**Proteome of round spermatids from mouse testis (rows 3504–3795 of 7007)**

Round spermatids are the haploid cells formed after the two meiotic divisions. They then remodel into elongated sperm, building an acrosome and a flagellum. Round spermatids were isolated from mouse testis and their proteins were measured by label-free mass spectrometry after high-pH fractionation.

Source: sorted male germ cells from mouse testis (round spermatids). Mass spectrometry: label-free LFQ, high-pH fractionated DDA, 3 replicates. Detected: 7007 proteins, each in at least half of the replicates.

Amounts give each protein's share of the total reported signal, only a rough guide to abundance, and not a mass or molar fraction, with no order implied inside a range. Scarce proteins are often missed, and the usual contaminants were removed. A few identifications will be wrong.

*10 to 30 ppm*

| gene | name |
| --- | --- |
| Acads | Short-chain specific acyl-CoA dehydrogenase, mitochondrial |
| Ace | Angiotensin-converting enzyme |
| Acsbg1 | Long-chain-fatty-acid--CoA ligase ACSBG1 |
| Actbl2 | Beta-actin-like protein 2 |
| Agbl5 | Cytosolic carboxypeptidase-like protein 5 |
| Aldoc | Fructose-bisphosphate aldolase C |
| Alkbh7 | Alpha-ketoglutarate-dependent dioxygenase alkB homolog 7, mitochondrial |
| Allc | Probable inactive allantoicase |
| Anapc4 | Anaphase-promoting complex subunit 4 |
| Angel2 | Protein angel homolog 2 |
| Ankrd28 | Serine/threonine-protein phosphatase 6 regulatory ankyrin repeat subunit A |
| Ap1s2 | AP-1 complex subunit sigma-2 |
| Appl2 | DCC-interacting protein 13-beta |
| Arhgap19 | Rho GTPase-activating protein 19 |
| Arl2 | ADP-ribosylation factor-like protein 2 |
| Armc1 | Armadillo repeat-containing protein 1 |
| Armh3 | Armadillo-like helical domain-containing protein 3 |
| Asb9 | Ankyrin repeat and SOCS box protein 9 |
| Ascc1 | Activating signal cointegrator 1 complex subunit 1 |
| Asf1b | Histone chaperone ASF1B |
| Aspm | Abnormal spindle-like microcephaly-associated protein homolog |
| Atg16l1 | Autophagy-related protein 16-1 |
| Atp6ap2 | Renin receptor |
| Bag4 | BAG family molecular chaperone regulator 4 |
| Banf2 | Barrier-to-autointegration factor-like protein |
| Bbs4 | BBSome complex member BBS4 |
| Bcl7b | B-cell CLL/lymphoma 7 protein family member B |
| Bid | BH3-interacting domain death agonist |
| Bloc1s1 | Biogenesis of lysosome-related organelles complex 1 subunit 1 |
| Blvra | Biliverdin reductase A |
| Bola3 | BolA-like protein 3 |
| Bysl | Bystin |
| Ccdc9 | Coiled-coil domain-containing protein 9 |
| Cdc16 | Cell division cycle protein 16 homolog |
| Cdc37l1 | Hsp90 co-chaperone Cdc37-like 1 |
| Cdc42ep4 | Cdc42 effector protein 4 |
| Cdk5rap2 | CDK5 regulatory subunit-associated protein 2 |
| Celf2 | CUGBP Elav-like family member 2 |
| Cep120 | Centrosomal protein of 120 kDa |
| Cep135 | Centrosomal protein of 135 kDa |
| Cep350 | Centrosome-associated protein 350 |
| Chac2 | Putative glutathione-specific gamma-glutamylcyclotransferase 2 |
| Chd8 | Chromodomain-helicase-DNA-binding protein 8 |
| Ciao2b | Cytosolic iron-sulfur assembly component 2B |
| Clns1a | Methylosome subunit pICln |
| Clptm1 | Putative lipid scramblase CLPTM1 |
| Cnpy2 | Protein canopy homolog 2 |
| Cnpy3 | Protein canopy homolog 3 |
| Coa7 | Cytochrome c oxidase assembly factor 7 |
| Coil | Coilin |
| Coq5 | 2-methoxy-6-polyprenyl-1,4-benzoquinol methylase, mitochondrial |
| Cox7a2l | Cytochrome c oxidase subunit 7A2-like, mitochondrial |
| Cpne3 | Copine-3 |
| Cpped1 | Serine/threonine-protein phosphatase CPPED1 |
| Crbn | Protein cereblon |
| Ctnnb1 | Catenin beta-1 |
| Cxxc1 | CXXC-type zinc finger protein 1 |
| Dcaf5 | DDB1- and CUL4-associated factor 5 |
| Ddb2 | DNA damage-binding protein 2 |
| Ddhd2 | Triacylglycerol hydrolase DDHD2 |
| Dennd10 | DENN domain-containing protein 10 |
| Diaph1 | Protein diaphanous homolog 1 |
| Dmxl1 | DmX-like protein 1 |
| Dna2 | DNA replication ATP-dependent helicase/nuclease DNA2 |
| Dnaaf19 | Dynein axonemal assembly factor 19 |
| Dnttip2 | Deoxynucleotidyltransferase terminal-interacting protein 2 |
| Dpysl5 | Dihydropyrimidinase-related protein 5 |
| Drc3 | Dynein regulatory complex subunit 3 |
| Dtx2 | Probable E3 ubiquitin-protein ligase DTX2 |
| Ebna1bp2 | Probable rRNA-processing protein EBP2 |
| Edrf1 | Erythroid differentiation-related factor 1 |
| Efhb | EF-hand domain-containing family member B |
| Efr3a | Protein EFR3 homolog A |
| Elmod2 | ELMO domain-containing protein 2 |
| Emsy | BRCA2-interacting transcriptional repressor EMSY |
| Enkd1 | Enkurin domain-containing protein 1 |
| Epg5 | Ectopic P granules protein 5 homolog |
| Eqtn | Equatorin |
| Esyt2 | Extended synaptotagmin-2 |
| Exoc1 | Exocyst complex component 1 |
| Exoc4 | Exocyst complex component 4 |
| Exosc2 | Exosome complex component RRP4 |
| Exosc3 | Exosome complex component RRP40 |
| Fabp3 | Fatty acid-binding protein, heart |
| Fam120b | Constitutive coactivator of peroxisome proliferator-activated receptor gamma |
| Fam20b | Glycosaminoglycan xylosylkinase |
| Fam50b | Protein FAM50B |
| Fam76a | Protein FAM76A |
| Fancd2 | Fanconi anemia group D2 protein homolog |
| Fars2 | Phenylalanine--tRNA ligase, mitochondrial |
| Fau | Ubiquitin-like FUBI-ribosomal protein eS30 fusion protein |
| Fbll1 | RNA 2'-O-methyltransferase FBLL1 |
| Fdft1 | Squalene synthase |
| Fdxr | NADPH:adrenodoxin oxidoreductase, mitochondrial |
| Fhip2a | FHF complex subunit HOOK interacting protein 2A |
| Fibp | Acidic fibroblast growth factor intracellular-binding protein |
| Fnbp4 | Formin-binding protein 4 |
| Foxred1 | FAD-dependent oxidoreductase domain-containing protein 1 |
| Ftl1 | Ferritin light chain 1 |
| Ftsj3 | pre-rRNA 2'-O-ribose RNA methyltransferase FTSJ3 |
| Gaa | Lysosomal alpha-glucosidase |
| Garnl3 | GTPase-activating Rap/Ran-GAP domain-like protein 3 |
| Gfer | FAD-linked sulfhydryl oxidase ALR |
| Ggct | Gamma-glutamylcyclotransferase |
| Gins3 | DNA replication complex GINS protein PSF3 |
| Glipr1l1 | GLIPR1-like protein 1 |
| Glrx5 | Glutaredoxin-related protein 5, mitochondrial |
| Gnpda2 | Glucosamine-6-phosphate deaminase 2 |
| Gpatch1 | G patch domain-containing protein 1 |
| Gpr108 | Protein GPR108 |
| Grb2 | Growth factor receptor-bound protein 2 |
| Gtf3c2 | General transcription factor 3C polypeptide 2 |
| H2-K1 | H-2 class I histocompatibility antigen, K-B alpha chain |
| Hexa | Beta-hexosaminidase subunit alpha |
| Hexim1 | Protein HEXIM1 |
| Hip1 | Huntingtin-interacting protein 1 |
| Hspb9 | Heat shock protein beta-9 |
| Ier3ip1 | Immediate early response 3-interacting protein 1 |
| Inpp5k | Inositol polyphosphate 5-phosphatase K |
| Inppl1 | Phosphatidylinositol 3,4,5-trisphosphate 5-phosphatase 2 |
| Ints12 | Integrator complex subunit 12 |
| Ints8 | Integrator complex subunit 8 |
| Isca2 | Iron-sulfur cluster assembly 2 homolog, mitochondrial |
| Itgb3bp | Centromere protein R |
| Itm2b | Integral membrane protein 2B |
| Jak1 | Tyrosine-protein kinase JAK1 |
| Jmjd6 | Bifunctional arginine demethylase and lysyl-hydroxylase JMJD6 |
| Kbtbd8 | Kelch repeat and BTB domain-containing protein 8 |
| Kcmf1 | E3 ubiquitin-protein ligase KCMF1 |
| Krr1 | KRR1 small subunit processome component homolog |
| Ktn1 | Kinectin |
| Lamtor3 | Ragulator complex protein LAMTOR3 |
| Lemd2 | LEM domain-containing protein 2 |
| Lgals8 | Galectin-8 |
| Lkaaear1 | Protein LKAAEAR1 |
| Lonp2 | Lon protease homolog 2, peroxisomal |
| Map4k5 | Mitogen-activated protein kinase kinase kinase kinase 5 |
| Mark3 | MAP/microtubule affinity-regulating kinase 3 |
| Mbd1 | Methyl-CpG-binding domain protein 1 |
| Mcm3ap | Germinal-center associated nuclear protein |
| Mcmbp | Mini-chromosome maintenance complex-binding protein |
| Mcts2 | Malignant T-cell-amplified sequence 2 |
| Med22 | Mediator of RNA polymerase II transcription subunit 22 |
| Med24 | Mediator of RNA polymerase II transcription subunit 24 |
| Mettl13 | eEF1A lysine and N-terminal methyltransferase |
| Mettl14 | N(6)-adenosine-methyltransferase non-catalytic subunit METTL14 |
| Mfn2 | Mitofusin-2 |
| Mlkl | Mixed lineage kinase domain-like protein |
| Morc2b | ATPase MORC2B |
| Mov10 | Putative helicase MOV-10 |
| Mpg | DNA-3-methyladenine glycosylase |
| Mrpl19 | Large ribosomal subunit protein bL19m |
| Mrpl2 | Large ribosomal subunit protein uL2m |
| Mrpl24 | Large ribosomal subunit protein uL24m |
| Mrpl27 | Large ribosomal subunit protein bL27m |
| Mrpl41 | Large ribosomal subunit protein mL41 |
| Mrps18b | Small ribosomal subunit protein mS40 |
| Mrps6 | Small ribosomal subunit protein bS6m |
| Mtfr1l | Mitochondrial fission regulator 1-like |
| Myo9b | Unconventional myosin-IXb |
| N4bp2l2 | NEDD4-binding protein 2-like 2 |
| Ncapd3 | Condensin-2 complex subunit D3 |
| Ncapg2 | Condensin-2 complex subunit G2 |
| Ncaph | Condensin complex subunit 2 |
| Nckap1 | Nck-associated protein 1 |
| Ndrg2 | Protein NDRG2 |
| Necap1 | Adaptin ear-binding coat-associated protein 1 |
| Nherf1 | Na(+)/H(+) exchange regulatory cofactor NHE-RF1 |
| Nifk | MKI67 FHA domain-interacting nucleolar phosphoprotein |
| Nob1 | RNA-binding protein NOB1 |
| Nol6 | Nucleolar protein 6 |
| Nt5c3a | Cytosolic 5'-nucleotidase 3A |
| Nubp1 | Cytosolic Fe-S cluster assembly factor NUBP1 |
| Nudt16 | U8 snoRNA-decapping enzyme |
| Pafah2 | Platelet-activating factor acetylhydrolase 2, cytoplasmic |
| Pak1ip1 | p21-activated protein kinase-interacting protein 1 |
| Pak4 | Serine/threonine-protein kinase PAK 4 |
| Parn | Poly(A)-specific ribonuclease PARN |
| Parp12 | Protein mono-ADP-ribosyltransferase PARP12 |
| Pdia5 | Protein disulfide-isomerase A5 |
| Pdxp | Chronophin |
| Pebp4 | Phosphatidylethanolamine-binding protein 4 |
| Pex26 | Peroxisome assembly protein 26 |
| Pex5 | Peroxisomal targeting signal 1 receptor |
| Pgs1 | CDP-diacylglycerol--glycerol-3-phosphate 3-phosphatidyltransferase, mitochondrial |
| Phactr4 | Phosphatase and actin regulator 4 |
| Pi4k2b | Phosphatidylinositol 4-kinase type 2-beta |
| Pip4k2c | Phosphatidylinositol 5-phosphate 4-kinase type-2 gamma |
| Pkig | cAMP-dependent protein kinase inhibitor gamma |
| Plekhm2 | Pleckstrin homology domain-containing family M member 2 |
| Pmf1 | Polyamine-modulated factor 1 |
| Pnma5 | Paraneoplastic antigen-like protein 5 |
| Pnpla7 | Patatin-like phospholipase domain-containing protein 7 |
| Polr2d | DNA-directed RNA polymerase II subunit RPB4 |
| Polr2j | DNA-directed RNA polymerase II subunit RPB11 |
| Polr3e | DNA-directed RNA polymerase III subunit RPC5 |
| Pom121 | Nuclear envelope pore membrane protein POM 121 |
| Prkra | Interferon-inducible double-stranded RNA-dependent protein kinase activator A |
| Prpf18 | Pre-mRNA-splicing factor 18 |
| Prss21 | Testisin |
| Ptchd3 | Patched domain-containing protein 3 |
| Ptma | Prothymosin alpha |
| Pycr3 | Pyrroline-5-carboxylate reductase 3 |
| Q80WR5 | UPF0688 protein C1orf174 homolog |
| Q8VCE4 | Uncharacterized protein C9orf40 homolog |
| Q9CYI0 | Protein Njmu-R1 |
| Rabl2 | Rab-like protein 2A |
| Rad17 | Cell cycle checkpoint protein RAD17 |
| Rad21 | Double-strand-break repair protein rad21 homolog |
| Rad51 | DNA repair protein RAD51 homolog 1 |
| Rap1a | Ras-related protein Rap-1A |
| Rbm19 | Probable RNA-binding protein 19 |
| Rbmyf9/Rbmy | RNA-binding motif protein, Y chromosome, family 9 |
| Rere | Arginine-glutamic acid dipeptide repeats protein |
| Ric8a | Chaperone Ric-8A |
| Rnf126 | E3 ubiquitin-protein ligase RNF126 |
| Rnf141 | RING finger protein 141 |
| Rnpc3 | RNA-binding region-containing protein 3 |
| Rpe | Ribulose-phosphate 3-epimerase |
| Rpp30 | Ribonuclease P protein subunit p30 |
| Rps29 | Small ribosomal subunit protein uS14 |
| Rrp9 | U3 small nucleolar RNA-interacting protein 2 |
| Scmh1 | Polycomb protein SCMH1 |
| Scrn2 | Secernin-2 |
| Scrn3 | Secernin-3 |
| Selenoh | Selenoprotein H |
| Sfr1 | Swi5-dependent recombination DNA repair protein 1 homolog |
| Slc22a21/Slc22a5 | Solute carrier family 22 member 21 |
| Smg7 | Nonsense-mediated mRNA decay factor SMG7 |
| Smim8 | Small integral membrane protein 8 |
| Smyd4 | Protein-lysine N-methyltransferase SMYD4 |
| Sntb2 | Beta-2-syntrophin |
| Snx25 | Sorting nexin-25 |
| Snx33 | Sorting nexin-33 |
| Spag5 | Sperm-associated antigen 5 |
| Spart | Spartin |
| Spatc1l | Speriolin-like protein |
| Spats1 | Spermatogenesis-associated serine-rich protein 1 |
| Spc25 | Kinetochore protein Spc25 |
| Specc1l | Cytospin-A |
| Stat4 | Signal transducer and activator of transcription 4 |
| Stk35 | Serine/threonine-protein kinase 35 |
| Swap70 | Switch-associated protein 70 |
| Taco1 | Translational activator of cytochrome c oxidase 1 |
| Taf10 | Transcription initiation factor TFIID subunit 10 |
| Taf6l | TAF6-like RNA polymerase II p300/CBP-associated factor-associated factor 65 kDa subunit 6L |
| Tbc1d22a | TBC1 domain family member 22A |
| Tbcd | Tubulin-specific chaperone D |
| Tex19.2 | Testis-expressed protein 19.2 |
| Tex9 | Testis-expressed protein 9 |
| Tg | Thyroglobulin |
| Thtpa | Thiamine-triphosphatase |
| Timm8a2 | Putative mitochondrial import inner membrane translocase subunit Tim8 A-B |
| Tmem168 | Transmembrane protein 168 |
| Tmem209 | Transmembrane protein 209 |
| Tmem87a | Transmembrane protein 87A |
| Tmsb4x | Thymosin beta-4 |
| Tomm7 | Mitochondrial import receptor subunit TOM7 homolog |
| Trip4 | Activating signal cointegrator 1 |
| Trmt2a | tRNA (uracil-5-)-methyltransferase homolog A |
| Tsr2 | Pre-rRNA-processing protein TSR2 homolog |
| Tssc4 | U5 small nuclear ribonucleoprotein TSSC4 |
| Ttc38 | Tetratricopeptide repeat protein 38 |
| Ttc39b | Tetratricopeptide repeat protein 39B |
| Tuba4a | Tubulin alpha-4A chain |
| Tyw1 | S-adenosyl-L-methionine-dependent tRNA 4-demethylwyosine synthase TYW1 |
| Ubap1 | Ubiquitin-associated protein 1 |
| Ube2f | NEDD8-conjugating enzyme UBE2F |
| Ufc1 | Ubiquitin-fold modifier-conjugating enzyme 1 |
| Uimc1 | BRCA1-A complex subunit RAP80 |
| Uqcc1 | Ubiquinol-cytochrome c reductase complex assembly factor 1 |
| Uqcc2 | Ubiquinol-cytochrome c reductase complex assembly factor 2 |
| Uqcc3 | Ubiquinol-cytochrome-c reductase complex assembly factor 3 |
| Uri1 | Unconventional prefoldin RPB5 interactor |
| Utp4 | U3 small nucleolar RNA-associated protein 4 homolog |
| Vps39 | Vam6/Vps39-like protein |
| Vps45 | Vacuolar protein sorting-associated protein 45 |
| Vta1 | Vacuolar protein sorting-associated protein VTA1 homolog |
| Vwa8 | von Willebrand factor A domain-containing protein 8 |
| Wdr43 | WD repeat-containing protein 43 |
| Wdr73 | Integrator complex assembly factor WDR73 |
| Wrap73 | WD repeat-containing protein WRAP73 |
| Ydjc | Carbohydrate deacetylase |
| Yeats4 | YEATS domain-containing protein 4 |
| Yju2b | Probable splicing factor YJU2B |
| Zc3h13 | Zinc finger CCCH domain-containing protein 13 |
| Zdhhc21 | Palmitoyltransferase ZDHHC21 |
| Zer1 | Protein zer-1 homolog |
| Zfyve26 | Zinc finger FYVE domain-containing protein 26 |
| Znf346 | Zinc finger protein 346 |
| Zswim8 | Zinc finger SWIM domain-containing protein 8 |
| Zwint | Outer kinetochore KNL1 complex subunit ZWINT |